## Rattus norvegicus Smarcd2 (SWI/SNF-related matrix-associated actin-dependent regulator of chromatin subfamily D member 2) [O54772]

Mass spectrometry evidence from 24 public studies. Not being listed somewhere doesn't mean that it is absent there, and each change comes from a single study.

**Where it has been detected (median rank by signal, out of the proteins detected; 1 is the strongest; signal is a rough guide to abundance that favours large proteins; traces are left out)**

thymus — rank 760 of 3800 (1 study)
spleen — rank 1100 of 2600 (1 study)
R28 cells — rank 1400 of 4200 (1 study)
prostate — rank 1500 of 3900 (1 study)
INS-1 832/13 cells — rank 1400 of 3200 (1 study)
lung — rank 1900 of 5100 (3 studies, 1600 to 3200)
INS-1E cells — rank 2700 of 10000 (1 study)
astrocytes — rank 1600 of 3700 (1 study)
NR8383 cells — rank 2200 of 6000 (1 study)
heart primordium — rank 2500 of 7200 (1 study)
INS-1 cells — rank 2200 of 5000 (1 study)
ovary — rank 1600 of 2400 (1 study)
liver — rank 2500 of 5600 (2 studies, 2300 to 2800)
testis — rank 2600 of 5600 (1 study)
neurointermediate lobe of pituitary — rank 3100 of 7800 (1 study)
submandibular gland — rank 2500 of 4700 (1 study)
kidney — rank 3200 of 7300 (3 studies, 3100 to 3400)
bone marrow mesenchymal stromal cells — rank 3400 of 7300 (1 study)
primitive heart tube — rank 3500 of 7100 (1 study)
cultured neuronal cells — rank 3500 of 6300 (1 study)
glomerulus — rank 3600 of 6200 (1 study)
left ventricle — rank 3400 of 5400 (1 study)
right ventricle — rank 3600 of 5300 (1 study)
kidney tubules — rank 3800 of 5900 (1 study)

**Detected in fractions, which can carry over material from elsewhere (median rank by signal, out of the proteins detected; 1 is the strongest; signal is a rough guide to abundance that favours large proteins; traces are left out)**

INS-1E cells, nucleus — rank 860 of 9300 (1 study)
INS-1E cells, membranes — rank 2100 of 9300 (1 study)

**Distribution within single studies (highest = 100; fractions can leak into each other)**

lung 100, testis 67, skeletal muscle 46, kidney 45
fractions of INS-1E cells: nucleus 100, membranes 21, whole 14, cytoplasm 1

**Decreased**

angiotumoroids of primary rat breast tumor cells co-cultured with adipose-derived microvascular fragments in low-attachment culture vs spheroids of rat adipose-derived microvascular fragments grown in low-attachment culture | angiotumoroid (tumor cells plus microvascular fragments) vs microvascular fragment spheroid | 2.6× (n=4)
membrane-enriched fraction of rat L6 myoblast cell line differentiated into myotubes | 3 days of differentiation vs undifferentiated myoblasts | 1.4× (n=3)
membrane-enriched fraction of rat L6 myoblast cell line differentiated into myotubes | 7-day myotubes vs undifferentiated myoblasts | 1.5× (n=3)

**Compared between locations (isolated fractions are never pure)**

Rattus norvegicus INS-1E cells | cytoplasm vs total lysate | 13× lower (n=3)
Rattus norvegicus INS-1E cells | nucleus vs total lysate | 6.5× higher (n=3)
Rattus norvegicus | lung vs kidney | 2.1× higher (n=4)
Rattus norvegicus | testis vs kidney | 1.5× higher (n=4)